Title: Rattus norvegicus Liver carboxylesterase 1F (Ces1f) [Q64573]

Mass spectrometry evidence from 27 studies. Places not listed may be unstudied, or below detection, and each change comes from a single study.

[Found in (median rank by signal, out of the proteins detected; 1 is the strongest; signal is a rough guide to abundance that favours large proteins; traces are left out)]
primary hepatocytes: #54 of 2200 (1 study)
kidney tubules: #140 of 5900 (1 study)
kidney: #180 of 4000 (6 studies, 87 to 630)
glomerulus: #230 of 6200 (1 study)
liver: #210 of 2800 (13 studies, middle half 130 to 410)
PC12 cells: #720 of 3900 (1 study)
urine: #690 of 1900 (1 study)
testis: #1300 of 4400 (2 studies, 740 to 1800)
skeletal muscle: #1400 of 3400 (1 study)
bone marrow mesenchymal stromal cells: #2500 of 7300 (1 study)
lung: #2800 of 7600 (2 studies, 330 to 5300)
neurointermediate lobe of pituitary: #4200 of 7800 (1 study)

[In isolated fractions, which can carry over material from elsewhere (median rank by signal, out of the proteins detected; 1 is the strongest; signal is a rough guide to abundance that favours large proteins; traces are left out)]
liver, microsomes: #41 of 5400 (1 study)
juxtamedullary renal cortex, depleted of abundant proteins: #90 of 1500 (1 study)
outer renal cortex, depleted of abundant proteins: #100 of 1500 (1 study)
kidney, mitochondria: #160 of 810 (1 study)

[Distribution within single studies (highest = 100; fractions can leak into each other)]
liver 100, kidney 95, lung 1
kidney 100, lung 30, testis 13, skeletal muscle 7

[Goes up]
angiotumoroid (tumor cells plus microvascular fragments) vs microvascular fragment spheroid, in angiotumoroids of primary rat breast tumor cells co-cultured with adipose-derived microvascular fragments in low-attachment culture vs spheroids of rat adipose-derived microvascular fragments grown in low-attachment culture: 1.6× (n=4)
3D spheroid culture vs 2D monolayer culture, in primary cells from DMBA-induced mammary tumours of female Wistar rats, expanded in culture: quantified only in 3D spheroid (n=5)

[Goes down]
doxorubicin vs saline, in hearts of young Sprague-Dawley rats, males and females pooled: 2× (n=6)
pregnancy (day 18 of gestation) vs non-pregnant, in liver of adult female Wistar rats: 1.9× (n=7)
ZSF1 obese HFpEF vs WKY control, in liver of rats: 3× (n=5)

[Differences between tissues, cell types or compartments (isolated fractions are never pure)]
kidney vs lung, in Rattus norvegicus: 410× higher (n=8, technical repeats)
tubules vs glomeruli, after ex vivo perifusion, in Rattus norvegicus: 2.3× higher (n=3)
liver vs brain, in Rattus norvegicus: quantified only in liver (n=8, technical repeats)
lung vs kidney, in Rattus norvegicus: 3.6× lower (n=4)
leg muscle vs kidney, in Rattus norvegicus: 13× lower (n=4)
testis vs liver, both fresh frozen, in Rattus norvegicus: quantified only in liver frozen (n=4)
testis vs kidney, in Rattus norvegicus: 7.6× lower (n=4)